# Fgf12 (Fibroblast growth factor 12), Mus musculus

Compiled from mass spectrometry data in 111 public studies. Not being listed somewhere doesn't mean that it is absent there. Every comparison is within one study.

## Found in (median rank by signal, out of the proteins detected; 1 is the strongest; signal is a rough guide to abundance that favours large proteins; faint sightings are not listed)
• corpus callosum	rank 1300 of 5100 (2 studies, 830 to 1700)
• thalamus	rank 1800 of 8800 (1 study)
• cortex	rank 1500 of 5400 (2 studies, 1400 to 1700)
• hypothalamus	rank 1800 of 6200 (6 studies, 1100 to 3000)
• striatum	rank 1900 of 6500 (5 studies, 930 to 3900)
• cerebellum	rank 1900 of 6300 (6 studies, 1300 to 4200)
• cerebral cortex	rank 1900 of 6300 (11 studies, middle half 1700 to 2600)
• medial prefrontal cortex	rank 1200 of 2400 (1 study)
• brain	rank 1800 of 5000 (34 studies, middle half 1300 to 2200)
• nucleus accumbens	rank 2000 of 5400 (1 study)
• hippocampus	rank 1900 of 4500 (29 studies, middle half 1500 to 2300)
• spinal cord	rank 1800 of 3500 (3 studies, 1800 to 2000)
• hippocampal neurons	rank 2700 of 7300 (2 studies, 2500 to 2900)
• lens fiber cells	rank 1600 of 2300 (1 study)
• cortico-hippocampal neurons	rank 2200 of 3800 (1 study)
• peripheral nerve	rank 2000 of 2900 (1 study)
• cortical neurons	rank 2500 of 4700 (3 studies, 2000 to 4200)
• mixed forebrain culture	rank 2200 of 3300 (1 study)
• cultured hippocampal neurons	rank 2700 of 4400 (1 study)
• dorsal root ganglion	rank 3600 of 7900 (3 studies, 2600 to 4200)
• hippocampal graft (Homo sapiens with Mus musculus)	rank 4000 of 7600 (1 study)
• kidney	rank 4500 of 8300 (2 studies, 3000 to 5900)
• retina	rank 4000 of 6100 (1 study)
• forebrain	rank 5000 of 7600 (1 study)
• liver	rank 6100 of 11000 (1 study)
• primary neurons	rank 6100 of 9200 (1 study)

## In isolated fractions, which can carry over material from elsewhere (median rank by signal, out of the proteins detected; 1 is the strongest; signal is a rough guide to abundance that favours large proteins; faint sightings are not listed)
• striatum, synaptosomes	rank 920 of 7800 (1 study)
• cerebral cortex, synaptosomes	rank 1100 of 8100 (1 study)
• hippocampus, synaptosomes	rank 1400 of 8100 (1 study)
• hippocampus, cytosol	rank 1400 of 7800 (1 study)
• brain, pericentric heterochromatin	rank 830 of 2800 (1 study)
• cerebral cortex, cytosol	rank 1500 of 8200 (1 study)
• cortical neuron soma, soma	rank 1500 of 5800 (1 study)
• cerebral cortex, synaptoneurosomes	rank 2100 of 8600 (1 study)

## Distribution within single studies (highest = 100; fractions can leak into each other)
• brain 100, kidney 28, liver 26
• dorsal spinal cord 100, dorsal root ganglion 46, sciatic nerve 20, paw skin 11

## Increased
• 4 weeks vs 1 week of age [brain of C57BL/6J mice]: 2.3-fold (n=9)

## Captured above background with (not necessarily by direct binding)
• APEX2 labeling vs APEX2-negative control [streptavidin pull-downs from medial forebrain bundle of adult mice with APEX2 expressed in dopaminergic neurons]: quantified only in MFB APEX2 (n=4)

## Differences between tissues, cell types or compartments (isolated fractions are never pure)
• brain capillary fraction vs whole brain lysate [Mus musculus]: 6-fold lower (n=4)
• isolated brain endothelial cells vs full brain tissue [Mus musculus]: quantified only in Full brain (n=4)
• dorsal spinal cord vs dorsal root ganglia [Mus musculus]: 2.1-fold higher (n=6)
• kidney vs brain [Mus musculus]: 3.6-fold lower (n=2)
• liver vs brain [Mus musculus]: 3.9-fold lower (n=2)